Bordetella pertussis lpxD (UDP-3-O-acylglucosamine N-acyltransferase) [Q7VYC0]

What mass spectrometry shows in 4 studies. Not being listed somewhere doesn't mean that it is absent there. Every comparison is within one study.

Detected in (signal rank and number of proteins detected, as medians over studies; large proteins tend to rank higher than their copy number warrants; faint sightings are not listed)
- cultured cells [no. 440 of 1500 (3 studies, 340 to 480)]

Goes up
- hfq deletion vs wild type, both in iron-replete medium [Bordetella pertussis Tohama I cultured in Steiner-Scholte medium]: 3.2× (n=4)
- iron-depleted vs iron-replete medium, wild type [Bordetella pertussis Tohama I cultured in Steiner-Scholte medium]: 3.3× (n=4)

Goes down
- hfq deletion vs wild type, both in iron-depleted medium [Bordetella pertussis Tohama I cultured in Steiner-Scholte medium]: 1.8× (n=4)
- iron-depleted vs iron-replete medium, hfq mutant [Bordetella pertussis Tohama I cultured in Steiner-Scholte medium]: 1.7× (n=4)